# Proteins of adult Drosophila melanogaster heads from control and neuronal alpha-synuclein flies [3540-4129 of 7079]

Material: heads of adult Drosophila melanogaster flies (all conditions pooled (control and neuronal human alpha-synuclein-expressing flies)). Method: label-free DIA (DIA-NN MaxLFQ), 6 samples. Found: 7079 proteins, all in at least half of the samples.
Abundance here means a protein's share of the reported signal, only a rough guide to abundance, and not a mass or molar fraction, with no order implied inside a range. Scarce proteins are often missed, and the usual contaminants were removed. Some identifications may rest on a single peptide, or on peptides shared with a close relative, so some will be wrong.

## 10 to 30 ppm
Eukaryotic translation initiation factor 4E transporter (4E-T); Putative odorant-binding protein A10 (a10); Uncharacterized protein, isoform D (AAN09619); Protein Aatf (Aatf); ATP binding cassette subfamily A, isoform B (Abca3); Tyrosine-protein kinase Abl (Abl); Adenylate cyclase type 2 (Ac76E); O-acyltransferase (ACAT); Achilles, isoform A (Achl).
Acid phosphatase 1, isoform B (Acph-1); AarF domain containing kinase 5, isoform A (Adck5); Transcription factor Adf-1 (Adf1); 1-acyl-sn-glycerol-3-phosphate acyltransferase (Agpat2); AaRS-interacting multifunctional protein 3 (AIMP3); Aladin (Aladin); Alpha-1,2-mannosyltransferase Alg9 (Alg9); Alkaline phosphatase 4 (Alp4); Alpha-mannosidase 2 (alpha-Man-IIa).
Putative RNA-binding protein Alsin2 (Alsin2); Protein amalgam (Ama); Angiotensin-converting enzyme (Ance-3); Angiotensin-converting enzyme (Ance-4); Ankyrin repeat domain-containing protein 49 (Ankrd49); Transmembrane protein 147 (anon-35Fc); Complex I-9kD (anon-EST:Posey214); Uncharacterized protein, isoform B (anon-EST:Posey64); 60S ribosome subunit biogenesis protein NIP7 homolog (anon-WO0118547.410).
LD38634p (anon-WO0118547.426); SD04973p (anon-WO0118547.91); RH33377p (anon-WO0172774.52); Acyl-CoA-binding domain-containing protein 6 (anox); Nedd8-activating enzyme E1 regulatory subunit (APP-BP1); Aps, isoform A (Aps); Arginine and glutamate-rich protein 1 (Arglu1); Arginyl-tRNA synthetase (ArgRS-m); E3 ubiquitin-protein ligase ariadne-1 (ari-1).
ArfGAP with SH3 domain, ANK repeat and PH domain-containing protein (Asap); Apoptotic signal-regulating kinase 1, isoform C (Ask1); Argininosuccinate synthase (Ass); AT-rich binding protein (ATbp); RNA polymerase II-associated factor 1 homolog (atms); Argus, isoform A (aus); Protein bric-a-brac 1 (bab1); Barrier-to-autointegration factor (baf); Barricade, isoform A (barc).
Protein bark beetle (bark); BcDNA.LD23634 (BcDNA.LD23634); 5'-deoxynucleotidase HDDC2 (BcDNA:LD22339); RE68569p (BcDNA:RE68569); GEO09602p1 (BcDNA:RH34302); acylphosphatase (BcDNA:RH62365); FI09204p (BcDNA:RH70154); GEO08457p1 (BcDNA:RH70879); Beaten path IIa (beat-IIa).
Beaten path IIb, isoform A (beat-IIb); Uncharacterized protein, isoform C (BEST:GM10035); Trafficking protein particle complex subunit (Bet5); Tubulin beta-3 chain (betaTub60D); Glucose-6-phosphate 1-epimerase (BG:DS00797.2); Bomanin bicipital 2, isoform A (BomBc2); Integrator complex assembly factor Brat1 (Brat1); E3 ubiquitin-protein ligase Bre1 (Bre1); BRMS1 transcriptional repressor (Brms1).
Bruno 1, isoform B (bru1); Protein brunelleschi (brun); BTB-protein-VII, isoform F (BtbVII); Bitesize, isoform I (btsz); Bub3 interacting GLEBS and zinc finger domain protein, isoform F (BuGZ); Regulator of MON1-CCZ1 complex (Bulli); GH08193p (c-SPH166); Ca2+-channel-protein-beta-subunit, isoform L (Ca-beta); Ca[2+] channel Muscle-specific alpha2/delta subunit, isoform A (Ca-Ma2d).
Carbonic anhydrase 3, isoform A (CAH3); Carbonic anhydrase (CAH9); Serine/threonine-protein phosphatase 2B catalytic subunit 1 (CanA1); Calcineurin subunit B type 1 (CanB); Protein cappuccino (capu); LD23434p (Ccdc6); Cell division cycle 5, isoform A (Cdc5); Ceramide kinase, isoform A (Cerk); Protein odr-4 homolog (CG10616).
KxDL motif-containing protein CG10681 (CG10681); Protein zer-1 homolog (CG12084); LD21545p (cg12129); RRM domain-containing protein (cg12288); MIP01391p (CG12466); Uncharacterized protein, isoform D (CG12604); FI20035p1 (CG15303); Uncharacterized protein, isoform B (CG15703); Putative SERF-like protein (CG17931).
protein-tyrosine-phosphatase (CG18479); Juvenile hormone binding protein 6, isoform B (CG18618); CDK5RAP3 protein homolog (CG30291); Uncharacterized protein, isoform A (CG30347); WD repeat-containing protein 44 (CG31035); Extracellular serine/threonine protein CG31145 (CG31145); LD45607p (CG31879); Zinc finger TRAF-type-containing protein 1 homolog (CG32486); Diacylglycerol kinase eta (CG34384).
Uncharacterized protein, isoform E (CG42286); Uncharacterized protein CG43427 (CG43427); Uncharacterized protein CG4951 (CG4951); Probable trafficking protein particle complex subunit 13 homolog (CG4953); Uncharacterized protein, isoform A (CG5134); Uncharacterized protein, isoform C (CG5566); PITH domain-containing protein CG6153 (CG6153); Ribosome biogenesis protein WDR12 homolog (CG6724); Organic solute transporter alpha-like protein (CG6836).
PHAF1 protein CG7083 (CG7083); GH08336p (CG7096); Protein TAPT1 homolog (CG7218); RE59232p (CG7477); DnaJ homolog subfamily C member 25 homolog (CG7872); Alanine--glyoxylate aminotransferase 2-like (CG8745); RNA helicase (cg9143); FXNA-like protease (CG9416-PA); Peptidase S1 domain-containing protein (CG9645).
Coiled-coil domain-containing protein 22 homolog (CG9951); Chitinase 5 (Cht5); Chitinase 7 (Cht7); Myosin-VIIa (ck); Chloride channel protein (ClC-b); Cricklet (clt); Carmine, isoform A (cm); Cornichon related (cnir); Conserved oligomeric Golgi complex subunit 3 (Cog3).
5-demethoxyubiquinone hydroxylase, mitochondrial (Coq7); REST corepressor (CoRest); Cornetto, isoform C (corn); Cuticular protein 30F (Cpr30F); Cuticular protein 50Cb (Cpr50Cb); Protein crooked neck (crn); Cleavage stimulation factor 50 kDa subunit (CstF50); Tyrosine-protein phosphatase corkscrew (csw); NAD(+) kinase (CT19307).
Cylindromatosis, isoform D (CYLD); Probable cytochrome P450 28c1 (Cyp28c1); Cytochrome P450 6a22 (Cyp6a22); Probable cytochrome P450 6d2 (Cyp6d2); Probable cytochrome P450 6d4 (Cyp6d4); Probable cytochrome P450 6g2 (Cyp6g2); Probable cytochrome P450 6u1 (Cyp6u1); Cytochrome P450 9c1 (Cyp9c1); 2',5'-phosphodiesterase 12 (d3635).
Dishevelled associated activator of morphogenesis, isoform D (DAAM); Dodecenoyl-CoA delta-isomerase (Dci); CTD nuclear envelope phosphatase 1 homolog (Dd); ATP-dependent RNA helicase Ddx1 (Ddx1); Diacylglycerol kinase 1 (Dgk); Dihydrofolate reductase (Dhfr); Uncharacterized protein, isoform A (Dmc1); Lysosomal-associated transmembrane protein (dmCG14767); GH05836p (Dmel\CG10139).
LD42267p (Dmel\CG10211); DnaJ homolog subfamily C member 2 (Dmel\CG10565); LD40136p (Dmel\CG10657); RE36666p (Dmel\CG1092); RH22417p (Dmel\CG11158); GH27759p (Dmel\CG1136); GM02445p (Dmel\CG11679); SD03973p (Dmel\CG11807); COMM domain-containing protein 3 (Dmel\CG12106).
RE59932p (Dmel\CG12121); Uncharacterized protein, isoform C (Dmel\CG12213); ATP:glycerol 3-phosphotransferase 5 (Dmel\CG1271); RE23632p (Dmel\CG12746); RH63449p (Dmel\CG13108); Uncharacterized protein, isoform D (Dmel\CG13293); FI23523p1 (Dmel\CG13398); Palmitoyltransferase (Dmel\CG1407); WD_REPEATS_REGION domain-containing protein (Dmel\CG14285).
Uncharacterized protein (Dmel\CG14321); AT07420p (Dmel\CG14480); Pre-mRNA-splicing factor RBM22 (Dmel\CG14641); Arrestin_C domain-containing protein (Dmel\CG14696); LD43047p (Dmel\CG14712); IP10007p (Dmel\CG14777); Lysozyme (Dmel\CG14823); GH02938p (Dmel\CG1537); Migration and invasion enhancer 1 (Dmel\CG15456).
FI05221p (Dmel\CG15814); Synaptic plasticity regulator PANTS (Dmel\CG15908); Metallophos domain-containing protein (Dmel\CG16717); Branched-chain-amino-acid aminotransferase (Dmel\CG1673); FI03239p (Dmel\CG1677); RE41485p (Dmel\CG17032); GH17801p (Dmel\CG17660); BcDNA.GH03377 (Dmel\CG17712); F-spondin (Dmel\CG17739).
GEO10196p1 (Dmel\CG17776); BcDNA.GH12326 (Dmel\CG17841); RE60063p (Dmel\CG17883); FI20187p1 (Dmel\CG18004); LD18367p (Dmel\CG18542); Acyltransferase (Dmel\CG1941); RE26969p (Dmel\CG1998); GM13341p (Dmel\CG2100); Uncharacterized protein, isoform B (Dmel\CG2121).
LD36006p (Dmel\CG2519); RNA-binding motif protein 42 (Dmel\CG2931); CHK domain-containing protein (Dmel\CG31098); LD24355p (Dmel\CG3163); RH42690p (Dmel\CG3198); Uncharacterized protein, isoform C (Dmel\CG32052); Gamma-glutamylcyclotransferase (Dmel\CG32196); GH08043p (Dmel\CG3223); Uncharacterized protein, isoform C (Dmel\CG3328).
HECT-type E3 ubiquitin transferase (Dmel\CG3356); Deoxyribonuclease TATDN1 (Dmel\CG3358); Protein FMC1 homolog (Dmel\CG34117); Complex III assembly factor LYRM7 (Dmel\CG34150); GEO11093p1 (Dmel\CG34247); Regulatory protein zeste (Dmel\CG3548); Peroxisomal leader peptide-processing protease (Dmel\CG3589); Uncharacterized protein, isoform A (Dmel\CG3735); RE51073p (Dmel\CG4133).
GH15104p1 (Dmel\CG42307); GH03748p1 (Dmel\CG42353); GH25683p (Dmel\CG4239); Ankyrin repeat-rich membrane spanning, isoform P (Dmel\CG42672); Uncharacterized protein, isoform A (Dmel\CG4360); Uncharacterized protein, isoform B (Dmel\CG4577); Coiled-coil domain-containing protein 25 (Dmel\CG4593); Uncharacterized protein, isoform E (Dmel\CG4678); LD27920p (Dmel\CG4806).
Short-chain specific acyl-CoA dehydrogenase, mitochondrial (Dmel\CG4860); LD38433p (Dmel\CG5112); CG5276 protein (Dmel\CG5276); RH40246p (Dmel\CG5612); GH05617p (Dmel\CG5783); 4'-phosphopantetheine phosphatase (Dmel\CG5828); Uncharacterized protein, isoform C (Dmel\CG5937); LD27322p (Dmel\CG6005); LD37206p (Dmel\CG6144).
Uncharacterized protein, isoform C (Dmel\CG6454); Coactosin-like protein (Dmel\CG6891); LD28817p (Dmel\CG6962); Uncharacterized protein, isoform B (Dmel\CG6972); RE40914p (Dmel\CG7071); LD21269p (Dmel\CG7182); LD12115p (Dmel\CG7289); Uncharacterized protein, isoform B (Dmel\CG7408); Uncharacterized protein (Dmel\CG7453).
LD42916p (Dmel\CG7806); SD08549p (Dmel\CG7943); LD37279p (Dmel\CG8032); GEO08281p1 (Dmel\CG8066); FI18173p1 (Dmel\CG8245); LP10445p (Dmel\CG8300); FI05246p (Dmel\CG8312); LD33793p (Dmel\CG8379); FI06716p (Dmel\CG8419).
SD10469p (Dmel\CG8468); RE14504p (Dmel\CG8646); Uncharacterized protein, isoform A (Dmel\CG9018); Trafficking protein particle complex subunit 2-like protein (Dmel\CG9067); FI09914p (Dmel\CG9175); GH19483p (Dmel\CG9581); Protein-lysine N-methyltransferase CG9643 (Dmel\CG9643); GEO08445p1 (Dmel\CG9686); Cytokine receptor (dome).
2-(3-amino-3-carboxypropyl)histidine synthase subunit 2 (Dph2); Defective proboscis extension response 21 (dpr21); Cell adhesion molecule Dscam2 (Dscam2); Segment polarity protein dishevelled (dsh); Nucleosome-remodeling factor subunit NURF301 (E(bx)); Evolutionarily conserved signaling intermediate in Toll pathway, mitochondrial (ECSIT); Echinoid, isoform A (ed); LD18126p (EG:171D11.2); RE44620p (EG:BACR25B3.6).
Hexosyltransferase (EG:BACR37P7.1); Lysozyme (EG:EG0003.8); Tumor necrosis factor family member eiger (egr); Eukaryotic translation initiation factor 6 (eIF6); Ecdysone-induced protein 75B, isoform B (Eip75B); Elongator complex protein 1 (Elp1); Elongator complex protein 2 (Elp2); Protein ELYS homolog (Elys); Uridylate-specific endoribonuclease EndoU (EndoU).
Homeobox protein extradenticle (exd); Fatty acid transport protein 3, isoform A (Fatp3); Fibp, isoform K (Fibp); Protein flightless-1 (fliI); Folylpolyglutamate synthase (Fpgs); Alpha-(1,6)-fucosyltransferase (FucT6); Furrowed, isoform A (fw); GTPase activating protein and centrosome-associated, isoform B (GAPcenA); TBC1 domain family member 13 (GAPsec).
GILT-like protein 2 (GILT2); Glutamyl-tRNA synthetase (GluRS-m); GDP-mannose 4,6 dehydratase (Gmd); Probable GDP-L-fucose synthase (Gmer); GNBP-like 3 (GNBP-like3); Replication factor C subunit 1 (Gnf1); Dihydroxyacetone phosphate acyltransferase, isoform C (Gnpat); Golgi SNAP receptor complex member 1 (Gos28); Serine-enriched protein (gprs).
Glutaredoxin-related protein 5, mitochondrial (Grx5); Glutathione S transferase E8, isoform A (GstE8); GXIVsPLA2, isoform A (GXIVsPLA2); Palmitoyltransferase Hip14 (Hip14); CD2 antigen cytoplasmic tail-binding protein 2 homolog (holn1); Protein held out wings (how); Happyhour, isoform A (hppy); Hpr1 (Hpr1); Hermansky-Pudlak syndrome 4, isoform A (HPS4).
Heat shock 70 kDa protein cognate 1 (Hsc70-1); NudC domain-containing protein 1 (HSP20); E3 ubiquitin-protein ligase hyd (hyd); Hyrax (hyx); Chitinase-like protein Idgf5 (Idgf5); Interferon-related developmental regulator 1 (Ifrd1); Isoleucyl-tRNA synthetase (IleRS-m); Inwardly rectifying potassium channel 3, isoform D (Irk3); E3 ubiquitin-protein ligase Iruka (Iru).
Ion transport peptide, isoform C (ITP); Jumonji, AT rich interactive domain protein 2 (Jarid2); Juvenile hormone binding protein 12 (Jhbp12); Juvenile hormone binding protein 7 (Jhbp7); E3 ubiquitin-protein transferase MAEA (Kaz); Probable lysine-specific demethylase 4B (Kdm4B); RE49431p (Khk); Kismet, isoform C (kis); Kelch-like protein diablo (KLHL18).
Probable serine hydrolase (kraken); FI12406p (l(2)05287); Nucleolar protein 10 (l(2)34Fd); IP20706p (l(2)SH0542); Cytochrome c oxidase assembly protein COX16 homolog, mitochondrial (l(3)neo43); U6 snRNA-associated Sm-like protein LSm8 (l(3)neo7); Protein late bloomer (lbm); Lariat debranching enzyme (ldbr); Lysosomal enzyme receptor protein, isoform E (Lerp).
Alpha-mannosidase (LManI); LD30746p (loj); Protein Loquacious (loqs); LDL receptor protein 1, isoform F (LRP1); Leucine-rich repeat, isoform F (LRR); Vacuolar-sorting protein SNF8 (lsn); Protein LST8 homolog (Lst8); Ankyrin repeat and KH domain-containing protein mask (mask); Myoblast city, isoform B (mbc).
Serine/threonine-protein kinase 11-interacting protein (mdcds_8484); tRNA (guanine-N(7)-)-methyltransferase (Mettl1); Mitoferrin (mfrn); Putative inorganic phosphate cotransporter (MFS14); Major facilitator superfamily transporter 17, isoform F (MFS17); Mitochondrial calcium uptake 3, isoform D (MICU3); Mitochondrial translation initiation factor 3, isoform C (mIF3); LD07342p (mip130); Dosage compensation regulator mle (mle).
Myeloid leukemia factor (Mlf); GH13040p (mlt); Matrix metalloproteinase 1, isoform C (Mmp1); NuA4 complex subunit EAF3 homolog (MRG15); MRG/MORF4L binding protein (MrgBP); mRNA-capping enzyme (mRNA-cap); Large ribosomal subunit protein bL20m (mRpL20); Large ribosomal subunit protein uL22m (mRpL22); Large ribosomal subunit protein uL29m (mRpL47).
Large ribosomal subunit protein mL49 (mRpL49); Large ribosomal subunit protein mL51 (mRpL51); Large ribosomal subunit protein mL55 (mRpL55); 28S ribosomal protein S14, mitochondrial (mRpS14); Myosuppressin receptor 1, isoform B (MsR1); Cytochrome c oxidase subunit 3 (mt:CoIII); Miles to go, isoform E (mtgo); RNA helicase (Mtr4); Transcription termination factor, mitochondrial (mTTF).
Mevalonate kinase (Mvk); Protein Malvolio (Mvl); Myosin 95E, isoform E (Myo95E); Membrane-associated tyrosine- and threonine-specific cdc2-inhibitory kinase (Myt1); Zinc finger CCCH domain-containing protein 14 (Nab2); Acetylcholine receptor subunit alpha-like 1 (nAChRalpha1); Acetylcholine receptor subunit alpha-like 2 (nAChRalpha2); Nicotinic acetylcholine receptor alpha3, isoform B (nAChRalpha3); Nicotinic acetylcholine receptor alpha4, isoform H (nAChRalpha4).
Nicotinic acetylcholine receptor alpha7, isoform E (nAChRalpha7); Alpha-N-acetylglucosaminidase (Naglu); Nuclear autoantigenic sperm protein homolog (Nasp); Natalisin, isoform D (natalisin); Nazgul, isoform A (naz); Nucleoporin Ndc1 (Ndc1); Negative elongation factor A (Nelf-A); Neprilysin-like 18 (Nepl18); Neprilysin-like 19 (Nepl19).
Sodium/hydrogen exchanger (Nhe2); GH23407p (NimB4); Carotenoid isomerooxygenase (ninaB); Mitogen-activated protein kinase (nmo); Bifunctional lysine-specific demethylase and histidyl-hydroxylase NO66 (NO66); Niemann-Pick type C-1a, isoform A (Npc1a); Guanine nucleotide-binding protein-like 1 (Ns4); Ecto-5'-nucleotidase 2, isoform A (NT5E-2); Nuclear pore complex protein Nup160 homolog (Nup160).
Nucleoporin Nup188 (Nup188); Nuclear pore complex protein Nup214 (Nup214); Nucleoporin Nup35 (Nup35); Nucleoporin Nup37 (Nup37); Nuclear pore glycoprotein p62 (Nup62); Nuclear pore protein (Nup93-2); Solute carrier organic anion transporter family member 74D (Oatp74D); Protein obstructor-E (obst-E); Adaptor protein complex AP-3 small chain sigma3 (or).
GH20226p (ORE-8); GH26007p (Ostm1); ubiquitinyl hydrolase 1 (Otud6); LD29223p (par-6); E3 ubiquitin-protein ligase parkin (park); Patronin (Patronin); Pre-mRNA cleavage complex 2 protein Pcf11 (Pcf11); FI17508p1 (Pcif1); Dizzy isoform AII (PDZ-GEF).
ATP-dependent RNA helicase DHX8 (pea); Protein pelota (pelo); Peroxisomal membrane protein PEX16 (Pex16); Tectonin beta-propeller repeat-containing protein (Pex23); Peroxisomal targeting signal 1 receptor (Pex5); Polypeptide N-acetylgalactosaminyltransferase 2 (Pgant2); Polypeptide N-acetylgalactosaminyltransferase 5 (Pgant5); N-acetylgalactosaminyltransferase 7 (Pgant7); GPI inositol-deacylase (PGAP1).
Phosducin-like protein 2 (PhLP2); Phosducin-like protein 3 (PhLP3); Uncharacterized protein (Phyhd1); Phosphatidylinositol-4-phosphate 3-kinase (Pi3K68D); PRKCA-binding protein (PICK1); Putative GPI-anchor transamidase (PIG-K); Phosphatidylinositol glycan anchor biosynthesis class S (PIG-S); Phosphatidylinositol glycan anchor biosynthesis class T (PIG-T); Phosphatidylinositol-glycan biosynthesis class X protein (PIG-X).
Zinc finger protein pita (pita); Protein interacting with Ttk69 and Sin3A, isoform D (Pits); Protein pellino (Pli); Serine/threonine-protein kinase pelle (pll); Peptide-N(4)-(N-acetyl-beta-glucosaminyl)asparagine amidase (Pngl); Pinin, isoform B (Pnn); Polyribonucleotide nucleotidyltransferase (PNPase); DNA-directed RNA polymerase I subunit RPA2 (Polr1B); DNA-directed RNA polymerase II subunit RPB3 (Polr2C).
DNA-directed RNA polymerases I, II, and III subunit RPABC3 (Polr2H); Poly(A)-specific ribonuclease (Pop2); Serine/threonine-protein phosphatase 4 catalytic subunit (Pp4-19C); Palmitoyl-protein thioesterase 1 (Ppt1); Probable cGMP 3',5'-cyclic phosphodiesterase subunit delta (PrBP); Prominin-like protein (promL); Presenilin homolog (Psn); Phosphatidylinositol 3,4,5-trisphosphate 3-phosphatase and dual-specificity protein phosphatase PTEN (Pten); Protein tyrosine phosphatase ERK (PTP-ER).
Tyrosine-protein phosphatase 10D (Ptp10D); Protein-tyrosine-phosphatase (Ptp4E); Tyrosine-protein phosphatase (Ptpmeg); Tyrosine-protein phosphatase non-receptor type 9 (Ptpmeg2); Pseudouridine synthase 1, isoform B (Pus1); FI06402p (Pvf3); Partner of Y14 and mago (Pym); Protein quick-to-court (qtc); Rabaptin-5-associated exchange factor for Rab5 (Rabex-5).
Raf homolog serine/threonine-protein kinase Raf (Raf); LD26789p (Ranbp21); Ribonucleoprotein RB97D (Rb97D); RNA-binding Fox protein 1, isoform H (Rbfox1); LD23155p (Rbpn-5); Rab proteins geranylgeranyltransferase component A (Rep); Regulator of gene activity (Rga); Rho GTPase activating protein at 19D, isoform D (RhoGAP19D); Rho guanine nucleotide exchange factor 2, isoform D (RhoGEF2).
Mitochondrial carrier protein Rim2 (Rim2); CG9273 protein (RPA2); DNA-directed RNA polymerase I subunit RPA1 (RpI1); Ribosome assembly factor mrt4 (RpLP0-like); Small ribosomal subunit protein uS8B (RpS15Ab); Recombination repair protein 1 (Rrp1); RNA polymerase-associated protein Rtf1 (Rtf1); Rho-type guanine nucleotide exchange factor, isoform F (RtGEF); Breast carcinoma-amplified sequence 3 homolog (rudhira).
SD26038p (Sat); DUF2428 domain-containing protein (SD09067p); Syndecan (Sdc); Sodium-dependent serotonin transporter (SerT); Actin-histidine N-methyltransferase (Setd3); Branchpoint-bridging protein (SF1); Splicing factor 3B subunit 6 (Sf3b6); Solute carrier family 25 protein Shawn (Shawn); DShc protein (Shc).
Nucleotide exchange factor Sil1 (Sil1); Phosphatidylinositol 4-phosphate 5-kinase type-1 sktl (sktl); Serine--tRNA synthetase-like protein Slimp (Slimp); Supernumerary limbs, isoform B (slmb); Smog, isoform D (smog); WD40 repeat-containing protein SMU1 (Smu1); Sensory neuron membrane protein 1 (Snmp1); GH08712p (Snr1); FI21262p1 (snz).
Protein son of sevenless (Sos); GH10162p (Sou); Uncharacterized protein, isoform A (SPH198); RE27547p (Spn43Ad); Protein sarah (sra); GH11818p (St1); Sulfotransferase 3, isoform C (St3); Maternal effect protein staufen (stau); Starvin, isoform E (stv).
Protein suppressor of forked (su(f)); Suppressor of fused homolog (Su(fu)); Protein suppressor of underreplication (SuUR); ATP-dependent RNA helicase SUV3 homolog, mitochondrial (Suv3); Neuropathy target esterase sws (sws); Protein sex-lethal (Sxl); Synaptogyrin (Syngr); Syntaxin 17, isoform B (Syx17); Syntaxin-4 (Syx4).
Syntaxin-5 (Syx5); Syntaxin 8 (Syx8); Transforming acidic coiled-coil protein, isoform K (tacc); Pleiotropic regulator 1 (Tango4); RE09008p (tartan/capricious-like); TBC1 domain family member 15 (Tbc1d15-17); FI04439p (TBC1D16); TBC1 domain family member 23 (TBC1D23); Tubulin-specific chaperone D (Tbcd).
Non-specific serine/threonine protein kinase (Tcs5); Tudor domain-containing protein 3 (Tdrd3); RT03134p (Teh3); LD45906p (temp); Transcription initiation factor IIA subunit 1 (TfIIA-L); Transcription initiation factor IIA subunit 2 (TfIIA-S); General transcription factor IIF subunit 2 (TfIIFbeta); Small ribosomal subunit protein uS12m (tko); Receptor protein serine/threonine kinase (tkv).
Transmembrane 9 superfamily member (TM9SF2); Tenectin isoform 1 (tnc); DNA topoisomerase 3-beta (Top3beta); Mitochondrial thiamine pyrophosphate carrier (Tpc1); tRNA (cytidine(32)-2'-O)-methyltransferase (Trm7-32); Histone-lysine N-methyltransferase trr (trr); Probable trafficking protein particle complex subunit 2 (Trs20); Toys are us (trus); Thrombospondin, isoform A (Tsp).
Tetraspanin (Tsp42Eg); Tetraspanin (Tsp42En); Tetraspanin (Tsp74F); LD23303p (tst); Protein N-terminal glutamine amidohydrolase (tun); UPAR/Ly6 domain-containing protein twit (twit); SD09427p (U4-U6-60K); Nedd8-activating enzyme E1 catalytic subunit (Uba3); Ubiquitin-conjugating enzyme E2 G2 (Ubc7).
N-terminal E2 ubiquitin-conjugating enzyme (Ube2W); Ubiquitin conjugation factor E4 A (Ube4A); Ubiquitin conjugation factor E4 B (Ube4B); E3 ubiquitin-protein ligase UBR1 (Ubr1); E3 ubiquitin-protein ligase Ubr3 (Ubr3); Ubiquitin-fold modifier-conjugating enzyme 1 (Ufc1); E3 ubiquitin-protein ligase Ufd4 (Ufd4); RE07815p (Ugt317A1); Unc-13-4A, isoform B (unc-13-4A).
RING finger protein unkempt (unk); RNA-binding protein Unr (Unr); UpSET, isoform A (upSET); Protein ultraspiracle (usp); Ubiquitin carboxyl-terminal hydrolase 12/46 homolog (Usp12-46); Ubiquitin carboxyl-terminal hydrolase 39 (Usp39); Ubiquitin carboxyl-terminal hydrolase 47 (Usp47); Ubiquitin carboxyl-terminal hydrolase (Usp8); Valyl-tRNA synthetase (ValRS-m).
FI21816p1 (Vdup1); V-type proton ATPase subunit D 2 (Vha36-3); Vacuolar protein sorting-associated protein 28 homolog (Vps28); Vacuolar protein sorting-associated protein 53 homolog (Vps53); Vacuolar protein sorting-associated protein 8 homolog (Vps8); LD27967p (Vti1a); Wide awake (wake); DDB1- and CUL4-associated factor 7 (wap); WD repeat domain 62, isoform G (Wdr62).
Protein wntless (wls); Serine-threonine kinase receptor-associated protein (wmd); Wurmchen 2, isoform A (wrm2); Transcriptional regulator ATRX homolog (XNP); Exit protein of rhodopsin and TRP A (Xport-A); FI04011p (XRCC1); Vitellogenin-3 (Yp3); Moesin/ezrin/radixin homolog 1 (yrt); U4/U6.U5 small nuclear ribonucleoprotein 27 kDa protein (ytr).
Yuri gagarin, isoform B (yuri); Zinc finger DHHC-type containing 8, isoform E (Zdhhc8); Coatomer subunit zeta (zetaCOP); Zinc transporter 63C, isoform F (ZnT63C); Zinc finger protein ZPR1 (Zpr1).